**Thiohydroximate-O-sulfate sulfur/sulfate-lyase (nitrile-forming) NSP1 (NSP1) in Arabidopsis thaliana**

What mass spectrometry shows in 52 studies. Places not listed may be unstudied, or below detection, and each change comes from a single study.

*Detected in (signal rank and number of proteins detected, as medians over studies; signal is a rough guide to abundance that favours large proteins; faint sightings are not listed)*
- leaf epidermis: rank 32 of 3700 (1 study)
- root: rank 52 of 4800 (7 studies, 10 to 450)
- leaf epidermis (Arabidopsis thaliana with Fusarium graminearum): rank 45 of 3600 (1 study)
- seedling: rank 180 of 3800 (18 studies, middle half 73 to 390)
- shoot: rank 310 of 4400 (5 studies, 100 to 470)
- whole plant: rank 450 of 4600 (5 studies, 50 to 5600)
- seedling (Arabidopsis thaliana with Actinacidiphila cocklensis): rank 400 of 2400 (1 study)
- seedling (Arabidopsis thaliana with Actinacidiphila bryophytorum): rank 430 of 2400 (1 study)
- leaf: rank 720 of 3200 (5 studies, 160 to 2600)
- rosette: rank 640 of 2500 (5 studies, 170 to 820)
- seed: rank 2100 of 4600 (2 studies, 950 to 3200)
- dry seed: rank 1900 of 2800 (1 study)

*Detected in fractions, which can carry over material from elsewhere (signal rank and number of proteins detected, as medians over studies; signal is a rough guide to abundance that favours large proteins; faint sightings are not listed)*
- hypocotyl, cytosol: rank 4 of 2900 (1 study)
- cotyledon, soluble fraction: rank 29 of 1800 (1 study)
- hypocotyl, membranes: rank 80 of 910 (1 study)
- leaf apoplast, apoplastic fluid (Arabidopsis thaliana with Albugo candida): rank 350 of 2000 (1 study)
- leaf apoplast, apoplastic fluid (Arabidopsis thaliana with Albugo laibachii): rank 360 of 2000 (1 study)
- leaf apoplast, apoplastic fluid: rank 390 of 1800 (1 study)
- root, plasma membrane: rank 640 of 4800 (1 study)
- leaf, apoplastic fluid: rank 360 of 1300 (1 study)
- leaf, membranes: rank 680 of 2600 (1 study)

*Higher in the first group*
- YFP-AFP2 overexpression vs Col-0 wild type — dry seeds of Arabidopsis thaliana — 2.5x (n=3)
- 90 min twilight vs 0 min twilight in wild type — rosettes of Arabidopsis thaliana Col-0 plants grown in 12 h light/12 h dark — 1.7x (n=4)
- 48 h vs 26 h after imbibition — seeds of Arabidopsis thaliana Col-0 — 40x (n=3)
- 72 h vs 48 h after imbibition — seeds of Arabidopsis thaliana Col-0 — 4x (n=3)
- lincomycin vs untreated, in Col-0 — 6-day-old Arabidopsis thaliana Col-0 seedlings — 1.9x (n=3)
- lincomycin vs untreated, in gun1-102 mutant — 6-day-old Arabidopsis thaliana gun1-102 mutant seedlings — 1.9x (n=3)
- proUBQ10::sfGFP-MfnG (OMY-producing) vs wild type — shoots of 14-day-old Arabidopsis thaliana seedlings grown on MS Gelzan plates — 1.8x (n=3)
- carbon starvation vs control with carbon, in atg5 knockout — Arabidopsis thaliana plants — 1.6x (n=4)
- carbon starvation vs control with carbon, in atg7 knockout — Arabidopsis thaliana plants — 1.6x (n=4)

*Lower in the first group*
- proUBQ10::sfGFP-MfnG (OMY-producing) vs wild type — roots of 14-day-old Arabidopsis thaliana seedlings grown on MS Gelzan plates — 3.3x (n=3)
- cold acclimation vs non-acclimated — apoplastic cell wall-associated proteins extracted with CaCl2 from rosettes of Arabidopsis thaliana accession Col-0 — 2.2x (n=4)
- Cvi-0 vs Col-0, imbibed seeds, monosomal fraction — seeds of Arabidopsis thaliana accession Cvi-0 vs seeds of Arabidopsis thaliana accession Col-0 — 6.7x (n=3)
- Cvi-0 vs Col-0, imbibed seeds, polysomal fraction — seeds of Arabidopsis thaliana accession Cvi-0 vs seeds of Arabidopsis thaliana accession Col-0 — 12x (n=3)

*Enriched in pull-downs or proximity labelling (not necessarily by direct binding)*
- K48-linked tetraubiquitin pull-down vs monoubiquitin — pull-downs from leaves of four-week-old Arabidopsis thaliana plants 24 h after inoculation with Pseudomonas syringae pv. maculicola ES4326 — 7.4x (n=3)
- M1-linked tetraubiquitin pull-down vs monoubiquitin — pull-downs from leaves of four-week-old Arabidopsis thaliana plants 24 h after inoculation with Pseudomonas syringae pv. maculicola ES4326 — 8.7x (n=3)